## Proteins in the vesicular secretome fraction of untreated human MDA-MB-231 breast cancer cells (rows 1–185 of 743)

MDA-MB-231 is a triple-negative (basal-like) breast cancer cell line with a mesenchymal, invasive character. The cells were kept for 48 hours in serum-free medium supplemented with insulin and basic fibroblast growth factor, without TGF-β. The conditioned medium was cleared of debris, passed through a 0.2 µm filter and concentrated on a 50 kDa cut-off filter. This fraction holds small extracellular vesicles together with large soluble secreted proteins.

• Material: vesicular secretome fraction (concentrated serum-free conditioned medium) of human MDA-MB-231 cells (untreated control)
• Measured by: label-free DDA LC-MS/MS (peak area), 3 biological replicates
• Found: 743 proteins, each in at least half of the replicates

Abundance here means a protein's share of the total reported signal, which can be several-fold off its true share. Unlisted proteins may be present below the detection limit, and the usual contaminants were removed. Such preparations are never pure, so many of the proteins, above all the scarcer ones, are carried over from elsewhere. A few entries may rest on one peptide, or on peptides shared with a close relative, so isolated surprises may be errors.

| Rank | Gene | Protein id | Protein | Share (ppm) | Found in | Known location |
| --- | --- | --- | --- | --- | --- | --- |
| 1 | FN1 | P02751 | Fibronectin | 130000 | 3/3 | secreted and extracellular space |
| 2 | GAPDH | P04406 | Glyceraldehyde-3-phosphate dehydrogenase | 35000 | 3/3 | cytoplasm and cytosol |
| 3 | TGFBI | Q15582 | Transforming growth factor-beta-induced protein ig-h3 | 34000 | 3/3 | secreted and extracellular space |
| 4 | ACTB | P60709 | Actin, cytoplasmic 1 | 23000 | 3/3 | cytoplasm and cytoskeleton |
| 5 | CFL1 | P23528 | Cofilin-1 | 22000 | 3/3 | nucleus and cytoplasm |
| 6 | PKM | P14618 | Pyruvate kinase PKM | 21000 | 3/3 | cytoplasm and nucleus |
| 7 | ACTBL2 | Q562R1 | Beta-actin-like protein 2 | 16000 | 3/3 | cytoplasm and cytoskeleton |
| 8 | HSPA8 | P11142 | Heat shock cognate 71 kDa protein | 13000 | 3/3 | cytoplasm and melanosome |
| 9 | POSTN | Q15063 | Periostin | 13000 | 2/3 | Golgi and secreted |
| 10 | CCN1 | O00622 | CCN family member 1 | 12000 | 3/3 | secreted |
| 11 | ENO1 | P06733 | Alpha-enolase | 10000 | 3/3 | cytoplasm and cell membrane |
| 12 | LDHA | P00338 | L-lactate dehydrogenase A chain | 10000 | 3/3 | cytoplasm |
| 13 | IGFBP7 | Q16270 | Insulin-like growth factor-binding protein 7 | 8900 | 3/3 | secreted |
| 14 | HSP90AB1 | P08238 | Heat shock protein HSP 90-beta | 8600 | 3/3 | cytoplasm and melanosome |
| 15 | TIMP1 | P01033 | Metalloproteinase inhibitor 1 | 8500 | 3/3 | secreted |
| 16 | EEF1A1 | P68104 | Elongation factor 1-alpha 1 | 8300 | 3/3 | cytoplasm and nucleus |
| 17 | HSP90AA1 | P07900 | Heat shock protein HSP 90-alpha | 8300 | 3/3 | nucleus and cytoplasm |
| 18 | EEF1A2 | Q05639 | Elongation factor 1-alpha 2 | 7800 | 3/3 | endoplasmic reticulum |
| 19 | TUBA1C | Q9BQE3 | Tubulin alpha-1C chain | 7400 | 3/3 | cytoplasm and cytoskeleton |
| 20 | TUBA4A | P68366 | Tubulin alpha-4A chain | 6500 | 3/3 | cytoplasm and cytoskeleton |
| 21 | SERPINF1 | P36955 | Pigment epithelium-derived factor | 5800 | 3/3 | secreted and melanosome |
| 22 | RPLP2 | P05387 | Large ribosomal subunit protein P2 | 5700 | 3/3 |  |
| 23 | RPL22 | P35268 | Large ribosomal subunit protein eL22 | 5600 | 2/3 | cytoplasm |
| 24 | TRAP1 | Q12931 | Heat shock protein 75 kDa, mitochondrial | 5400 | 2/3 | mitochondrion |
| 25 | B2M | P61769 | Beta-2-microglobulin | 5200 | 3/3 | secreted and cell surface |
| 26 | TKT | P29401 | Transketolase | 5200 | 3/3 |  |
| 27 | UBC | P0CG48 | Polyubiquitin-C | 5000 | 3/3 | cytoplasm and nucleus |
| 28 | PGK1 | P00558 | Phosphoglycerate kinase 1 | 5000 | 3/3 | cytoplasm and cytosol |
| 29 | TNC | P24821 | Tenascin | 4700 | 3/3 | secreted and extracellular space |
| 30 | PAM | P19021 | Peptidyl-glycine alpha-amidating monooxygenase | 4600 | 3/3 | cytoplasmic vesicle and secretory vesicle membrane |
| 31 | SERPINE1 | P05121 | Plasminogen activator inhibitor 1 | 4600 | 3/3 | secreted |
| 32 | VIM | P08670 | Vimentin | 4300 | 3/3 | cytoplasm and cytoskeleton |
| 33 | CAP1 | Q01518 | Adenylyl cyclase-associated protein 1 | 4000 | 3/3 | cell membrane |
| 34 | CCDC80 | Q76M96 | Coiled-coil domain-containing protein 80 | 3800 | 2/3 | secreted and extracellular space |
| 35 | HNRNPA2B1 | P22626 | Heterogeneous nuclear ribonucleoproteins A2/B1 | 3600 | 3/3 | nucleus and nucleoplasm |
| 36 | FST | P19883 | Follistatin | 3500 | 3/3 | secreted and nucleus |
| 37 | HLA-E | P13747 | HLA class I histocompatibility antigen, alpha chain E | 3500 | 2/3 | cell membrane and Golgi |
| 38 | S100A10 | P60903 | Protein S100-A10 | 3300 | 3/3 |  |
| 39 | HSPA5 | P11021 | Endoplasmic reticulum chaperone BiP | 3200 | 3/3 | endoplasmic reticulum and melanosome |
| 40 | HNRNPA1 | P09651 | Heterogeneous nuclear ribonucleoprotein A1 | 2900 | 3/3 | nucleus and cytoplasm |
| 41 | NCL | P19338 | Nucleolin | 2900 | 3/3 | nucleus and nucleolus |
| 42 | HSPA1L | P34931 | Heat shock 70 kDa protein 1-like | 2900 | 3/3 |  |
| 43 | NPM1 | P06748 | Nucleophosmin | 2900 | 3/3 | nucleus and nucleolus |
| 44 | PFN1 | P07737 | Profilin-1 | 2800 | 3/3 | cytoplasm and cytoskeleton |
| 45 | HMGB1 | P09429 | High mobility group protein B1 | 2700 | 3/3 | nucleus and chromosome |
| 46 | PXDN | Q92626 | Peroxidasin homolog | 2600 | 3/3 | secreted and extracellular space |
| 47 | FUS | P35637 | RNA-binding protein FUS | 2600 | 3/3 | nucleus |
| 48 | HSPE1 | P61604 | 10 kDa heat shock protein, mitochondrial | 2600 | 3/3 | mitochondrion |
| 49 | GDF15 | Q99988 | Growth/differentiation factor 15 | 2500 | 3/3 | secreted |
| 50 | PRDX6 | P30041 | Peroxiredoxin-6 | 2500 | 2/3 | cytoplasm and lysosome |
| 51 | CLU | P10909 | Clusterin | 2400 | 3/3 | secreted and cytoplasm |
| 52 | CLSTN1 | O94985 | Calsyntenin-1 | 2400 | 3/3 | postsynaptic cell membrane and endoplasmic reticulum |
| 53 | NAMPT | P43490 | Nicotinamide phosphoribosyltransferase | 2400 | 3/3 | nucleus and cytoplasm |
| 54 | PVR | P15151 | Poliovirus receptor | 2400 | 3/3 | cell membrane and secreted |
| 55 | HLA-B | P01889 | HLA class I histocompatibility antigen, B alpha chain | 2300 | 3/3 | cell membrane and endoplasmic reticulum |
| 56 | H2BC11 | P06899 | Histone H2B type 1-J | 2300 | 3/3 | nucleus and chromosome |
| 57 | LGALS3BP | Q08380 | Galectin-3-binding protein | 2200 | 3/3 | secreted and extracellular space |
| 58 | PPIA | P62937 | Peptidyl-prolyl cis-trans isomerase A | 2200 | 3/3 | cytoplasm and secreted |
| 59 | LTA4H | P09960 | Leukotriene A-4 hydrolase | 2200 | 2/3 | cytoplasm |
| 60 | LTBP3 | Q9NS15 | Latent-transforming growth factor beta-binding protein 3 | 2200 | 3/3 | secreted and extracellular space |
| 61 | RPLP1 | P05386 | Large ribosomal subunit protein P1 | 2200 | 3/3 |  |
| 62 | HHIP | Q96QV1 | Hedgehog-interacting protein | 2100 | 3/3 | cell membrane and secreted |
| 63 | HSPB1 | P04792 | Heat shock protein beta-1 | 2100 | 3/3 | cytoplasm and nucleus |
| 64 | ALDOA | P04075 | Fructose-bisphosphate aldolase A | 2100 | 3/3 | cytoplasm and myofibril |
| 65 | PLAT | P00750 | Tissue-type plasminogen activator | 2000 | 3/3 | secreted and extracellular space |
| 66 | UBE2N | P61088 | Ubiquitin-conjugating enzyme E2 N | 2000 | 3/3 | nucleus and cytoplasm |
| 67 | TUBB3 | Q13509 | Tubulin beta-3 chain | 1900 | 3/3 | cytoplasm and cytoskeleton |
| 68 | STIP1 | P31948 | Stress-induced-phosphoprotein 1 | 1900 | 3/3 | cytoplasm and nucleus |
| 69 | PYGL | P06737 | Glycogen phosphorylase, liver form | 1900 | 2/3 | cytoplasm and cytosol |
| 70 | LDHB | P07195 | L-lactate dehydrogenase B chain | 1900 | 3/3 | cytoplasm and mitochondrion |
| 71 | H2AZ1 | P0C0S5 | Histone H2A.Z | 1900 | 3/3 | nucleus and chromosome |
| 72 | TUBB2A | Q13885 | Tubulin beta-2A chain | 1900 | 3/3 | cytoplasm and cytoskeleton |
| 73 | TUBB | P07437 | Tubulin beta chain | 1900 | 3/3 | cytoplasm and cytoskeleton |
| 74 | SNRPD2 | P62316 | Small nuclear ribonucleoprotein Sm D2 | 1800 | 2/3 | cytoplasm and cytosol |
| 75 | H2AC20 | Q16777 | Histone H2A type 2-C | 1800 | 3/3 | nucleus and chromosome |
| 76 | H2BC12 | O60814 | Histone H2B type 1-K | 1800 | 3/3 | nucleus and chromosome |
| 77 | SERPINE2 | P07093 | Glia-derived nexin | 1800 | 3/3 | secreted and extracellular space |
| 78 | EEF2 | P13639 | Elongation factor 2 | 1800 | 3/3 | cytoplasm and nucleus |
| 79 | CDH2 | P19022 | Cadherin-2 | 1800 | 2/3 | cell membrane and sarcolemma |
| 80 | ARHGDIA | P52565 | Rho GDP-dissociation inhibitor 1 | 1800 | 3/3 | cytoplasm |
| 81 | FBN1 | P35555 | Fibrillin-1 | 1800 | 3/3 | secreted and extracellular space |
| 82 | DNAJB11 | Q9UBS4 | DnaJ homolog subfamily B member 11 | 1700 | 3/3 | endoplasmic reticulum |
| 83 | ACAA2 | P42765 | 3-ketoacyl-CoA thiolase, mitochondrial | 1700 | 3/3 | mitochondrion |
| 84 | TUBB4B | P68371 | Tubulin beta-4B chain | 1700 | 3/3 | cytoplasm and cytoskeleton |
| 85 | ILF3 | Q12906 | Interleukin enhancer-binding factor 3 | 1700 | 3/3 | nucleus and nucleolus |
| 86 | PTBP1 | P26599 | Polypyrimidine tract-binding protein 1 | 1700 | 3/3 | nucleus |
| 87 | HMGA1 | P17096 | High mobility group protein HMG-I/HMG-Y | 1700 | 3/3 | nucleus and chromosome |
| 88 | EZR | P15311 | Ezrin | 1600 | 3/3 | apical cell membrane and cell projection |
| 89 | ENO3 | P13929 | Beta-enolase | 1600 | 2/3 | cytoplasm |
| 90 | EIF5A | P63241 | Eukaryotic translation initiation factor 5A-1 | 1600 | 3/3 | cytoplasm and nucleus |
| 91 | PPIB | P23284 | Peptidyl-prolyl cis-trans isomerase B | 1600 | 3/3 | virion and endoplasmic reticulum |
| 92 | TIMM13 | Q9Y5L4 | Mitochondrial import inner membrane translocase subunit Tim13 | 1500 | 3/3 | mitochondrion |
| 93 | CLIC1 | O00299 | Chloride intracellular channel protein 1 | 1500 | 3/3 | nucleus and cytoplasm |
| 94 | CTSD | P07339 | Cathepsin D | 1500 | 3/3 | lysosome and melanosome |
| 95 | FKBP3 | Q00688 | Peptidyl-prolyl cis-trans isomerase FKBP3 | 1500 | 3/3 | nucleus |
| 96 | RBMXL1 | Q96E39 | RNA binding motif protein, X-linked-like-1 | 1500 | 3/3 | nucleus |
| 97 | ADAMTS1 | Q9UHI8 | A disintegrin and metalloproteinase with thrombospondin motifs 1 | 1500 | 3/3 | secreted and extracellular space |
| 98 | EIF5B | O60841 | Eukaryotic translation initiation factor 5B | 1500 | 3/3 | cytoplasm |
| 99 | RPLP0 | P05388 | Large ribosomal subunit protein uL10 | 1500 | 3/3 | nucleus and cytoplasm |
| 100 | PSME1 | Q06323 | Proteasome activator complex subunit 1 | 1400 | 3/3 |  |
| 101 | PPIF | P30405 | Peptidyl-prolyl cis-trans isomerase F, mitochondrial | 1400 | 2/3 | mitochondrion |
| 102 | UBQLN4 | Q9NRR5 | Ubiquilin-4 | 1400 | 3/3 | nucleus and cytoplasm |
| 103 | EEF1B2 | P24534 | Elongation factor 1-beta | 1400 | 2/3 |  |
| 104 | PSAP | P07602 | Prosaposin | 1400 | 3/3 | lysosome and secreted |
| 105 | HSPA1A | P0DMV8 | Heat shock 70 kDa protein 1A | 1300 | 3/3 | cytoplasm and nucleus |
| 106 | COL12A1 | Q99715 | Collagen alpha-1(XII) chain | 1300 | 3/3 | secreted and extracellular space |
| 107 | HINT1 | P49773 | Adenosine 5'-monophosphoramidase HINT1 | 1300 | 2/3 | cytoplasm and nucleus |
| 108 | UBQLN1 | Q9UMX0 | Ubiquilin-1 | 1300 | 3/3 | cytoplasm and nucleus |
| 109 | H2AC21 | Q8IUE6 | Histone H2A type 2-B | 1300 | 2/3 | nucleus and chromosome |
| 110 | HSPA9 | P38646 | Stress-70 protein, mitochondrial | 1300 | 3/3 | mitochondrion and nucleus |
| 111 | GSTP1 | P09211 | Glutathione S-transferase P | 1200 | 3/3 | cytoplasm and mitochondrion |
| 112 | LOXL2 | Q9Y4K0 | Lysyl oxidase homolog 2 | 1200 | 3/3 | secreted and extracellular space |
| 113 | OAF | Q86UD1 | Out at first protein homolog | 1200 | 3/3 |  |
| 114 | HSPA6 | P17066 | Heat shock 70 kDa protein 6 | 1200 | 3/3 |  |
| 115 | S100A11 | P31949 | Protein S100-A11 | 1200 | 3/3 | cytoplasm and nucleus |
| 116 | LOX | P28300 | Protein-lysine 6-oxidase | 1200 | 2/3 | secreted and extracellular space |
| 117 | HMGB3 | O15347 | High mobility group protein B3 | 1200 | 3/3 | nucleus and chromosome |
| 118 | B4GALT4 | O60513 | Beta-1,4-galactosyltransferase 4 | 1200 | 3/3 | Golgi and secreted |
| 119 | RBMX | P38159 | RNA-binding motif protein, X chromosome | 1100 | 3/3 | nucleus |
| 120 | PPA1 | Q15181 | Inorganic pyrophosphatase | 1100 | 3/3 | cytoplasm |
| 121 | TUBB6 | Q9BUF5 | Tubulin beta-6 chain | 1100 | 3/3 | cytoplasm and cytoskeleton |
| 122 | SNRPD1 | P62314 | Small nuclear ribonucleoprotein Sm D1 | 1100 | 3/3 | cytoplasm and cytosol |
| 123 | ENO2 | P09104 | Gamma-enolase | 1100 | 3/3 | cytoplasm and cell membrane |
| 124 | CDC42 | P60953 | Cell division control protein 42 homolog | 1100 | 2/3 | cell membrane and cytoplasm |
| 125 | AHSA1 | O95433 | Activator of 90 kDa heat shock protein ATPase homolog 1 | 1100 | 2/3 | cytoplasm and cytosol |
| 126 | CCT6A | P40227 | T-complex protein 1 subunit zeta | 1100 | 3/3 | cytoplasm |
| 127 | YWHAZ | P63104 | 14-3-3 protein zeta/delta | 1100 | 3/3 | cytoplasm and melanosome |
| 128 | CPSF6 | Q16630 | Cleavage and polyadenylation specificity factor subunit 6 | 1100 | 3/3 | nucleus and nucleoplasm |
| 129 | ACTR3 | P61158 | Actin-related protein 3 | 1000 | 2/3 | cytoplasm and cytoskeleton |
| 130 | STC1 | P52823 | Stanniocalcin-1 | 1000 | 3/3 | secreted |
| 131 | TGFB1 | P01137 | Transforming growth factor beta-1 proprotein | 1000 | 3/3 | secreted and extracellular space |
| 132 | CACYBP | Q9HB71 | Calcyclin-binding protein | 1000 | 2/3 | nucleus and cytoplasm |
| 133 | NUCB1 | Q02818 | Nucleobindin-1 | 1000 | 3/3 | Golgi and cytoplasm |
| 134 | SYNCRIP | O60506 | Heterogeneous nuclear ribonucleoprotein Q | 1000 | 3/3 | cytoplasm and microsome |
| 135 | H2AC6 | Q93077 | Histone H2A type 1-C | 1000 | 2/3 | nucleus and chromosome |
| 136 | COL5A1 | P20908 | Collagen alpha-1(V) chain | 990 | 2/3 | secreted and extracellular space |
| 137 | APP | P05067 | Amyloid-beta precursor protein | 970 | 3/3 | cell membrane and membrane |
| 138 | TGM2 | P21980 | Protein-glutamine gamma-glutamyltransferase 2 | 960 | 2/3 | cytoplasm and cytosol |
| 139 | FASN | P49327 | Fatty acid synthase | 940 | 3/3 | cytoplasm and melanosome |
| 140 | PPP2R1A | P30153 | Serine/threonine-protein phosphatase 2A 65 kDa regulatory subunit A alpha isoform | 940 | 3/3 | cytoplasm and nucleus |
| 141 | APLP2 | Q06481 | Amyloid beta precursor like protein 2 | 940 | 2/3 | cell membrane and nucleus |
| 142 | TAGLN2 | P37802 | Transgelin-2 | 930 | 2/3 |  |
| 143 | HNRNPK | P61978 | Heterogeneous nuclear ribonucleoprotein K | 930 | 3/3 | cytoplasm and nucleus |
| 144 | RPL10A | P62906 | Large ribosomal subunit protein uL1 | 920 | 2/3 | cytoplasm |
| 145 | PDCD10 | Q9BUL8 | Programmed cell death protein 10 | 920 | 3/3 | cytoplasm and Golgi |
| 146 | NME2P1 | O60361 | Putative nucleoside diphosphate kinase | 920 | 3/3 |  |
| 147 | HSPD1 | P10809 | 60 kDa heat shock protein, mitochondrial | 910 | 3/3 | mitochondrion |
| 148 | SPARC | P09486 | SPARC | 880 | 2/3 | secreted and extracellular space |
| 149 | LGALS1 | P09382 | Galectin-1 | 880 | 2/3 | secreted and extracellular space |
| 150 | DPYSL2 | Q16555 | Dihydropyrimidinase-related protein 2 | 870 | 3/3 | cytoplasm and cytosol |
| 151 | RPL12 | P30050 | Large ribosomal subunit protein uL11 | 860 | 3/3 | cytoplasm |
| 152 | PRDX1 | Q06830 | Peroxiredoxin-1 | 840 | 3/3 | cytoplasm and melanosome |
| 153 | PABPC4 | Q13310 | Polyadenylate-binding protein 4 | 830 | 3/3 | cytoplasm |
| 154 | TPT1 | P13693 | Translationally-controlled tumor protein | 820 | 2/3 | cytoplasm |
| 155 | HSP90B1 | P14625 | Endoplasmin | 820 | 3/3 | endoplasmic reticulum and sarcoplasmic reticulum lumen |
| 156 | UBE2V1 | Q13404 | Ubiquitin-conjugating enzyme E2 variant 1 | 810 | 2/3 | nucleus |
| 157 | ELOC | Q15369 | Elongin-C | 800 | 3/3 | nucleus |
| 158 | DNAJC3 | Q13217 | DnaJ homolog subfamily C member 3 | 800 | 3/3 | endoplasmic reticulum |
| 159 | RACK1 | P63244 | Small ribosomal subunit protein RACK1 | 800 | 3/3 | cell membrane and cytoplasm |
| 160 | TPI1 | P60174 | Triosephosphate isomerase | 790 | 3/3 | cytoplasm |
| 161 | RPSA | P08865 | Small ribosomal subunit protein uS2 | 790 | 2/3 | cell membrane and cytoplasm |
| 162 | YWHAB | P31946 | 14-3-3 protein beta/alpha | 790 | 3/3 | cytoplasm and melanosome |
| 163 | FLNA | P21333 | Filamin-A | 780 | 3/3 | cytoplasm and cell cortex |
| 164 | HPCAL1 | P37235 | Hippocalcin-like protein 1 | 780 | 3/3 | membrane |
| 165 | CDC37 | Q16543 | Hsp90 co-chaperone Cdc37 | 770 | 3/3 | cytoplasm |
| 166 | NAP1L1 | P55209 | Nucleosome assembly protein 1-like 1 | 770 | 2/3 | nucleus and melanosome |
| 167 | SERPINH1 | P50454 | Serpin H1 | 760 | 2/3 | endoplasmic reticulum |
| 168 | YWHAG | P61981 | 14-3-3 protein gamma | 760 | 3/3 | cytoplasm and cytosol |
| 169 | MSN | P26038 | Moesin | 750 | 3/3 | cell membrane and cytoplasm |
| 170 | PDLIM1 | O00151 | PDZ and LIM domain protein 1 | 750 | 3/3 | cytoplasm and cytoskeleton |
| 171 | TXN | P10599 | Thioredoxin | 740 | 3/3 | nucleus and cytoplasm |
| 172 | GDI2 | P50395 | Rab GDP dissociation inhibitor beta | 740 | 3/3 | cytoplasm and membrane |
| 173 | CLIC4 | Q9Y696 | Chloride intracellular channel protein 4 | 730 | 3/3 | cytoplasm and cytoskeleton |
| 174 | DENR | O43583 | Density-regulated protein | 720 | 2/3 | cytoplasm |
| 175 | CST4 | P01036 | Cystatin-S | 710 | 2/3 | secreted |
| 176 | SUB1 | P53999 | Activated RNA polymerase II transcriptional coactivator p15 | 700 | 3/3 | nucleus |
| 177 | NME2 | P22392 | Nucleoside diphosphate kinase B | 700 | 3/3 | cytoplasm and cell projection |
| 178 | KRT8 | P05787 | Keratin, type II cytoskeletal 8 | 690 | 3/3 | cytoplasm and nucleus |
| 179 | SFN | P31947 | 14-3-3 protein sigma | 690 | 3/3 | cytoplasm and nucleus |
| 180 | EPRS1 | P07814 | Bifunctional glutamate/proline--tRNA ligase | 690 | 3/3 | cytoplasm and cytosol |
| 181 | SORD | Q00796 | Sorbitol dehydrogenase | 690 | 2/3 | mitochondrion and cell projection |
| 182 | CST3 | P01034 | Cystatin-C | 680 | 3/3 | secreted |
| 183 | SERBP1 | Q8NC51 | SERPINE1 mRNA-binding protein 1 | 680 | 3/3 | cytoplasm and nucleus |
| 184 | IGF2R | P11717 | Cation-independent mannose-6-phosphate receptor | 680 | 3/3 | Golgi and endosome membrane |
| 185 | SH3BGRL3 | Q9H299 | SH3 domain-binding glutamic acid-rich-like protein 3 | 660 | 2/3 | cytoplasm and cytosol |

Secreted extracellular matrix and matricellular proteins lead the list: fibronectin, TGFBI, periostin, CCN1, tenascin and IGFBP7, several of them classic TGF-β-responsive genes. Alongside these sit glycolytic enzymes, HSP70/HSP90 chaperones, cofilin, actin and tubulin, the usual cytosolic cargo of small extracellular vesicles. Because the fraction is concentrated medium and not purified vesicles, soluble secreted proteins and vesicle cargo are mixed together here. Values are each protein's share of the summed signal in the sample, not absolute amounts.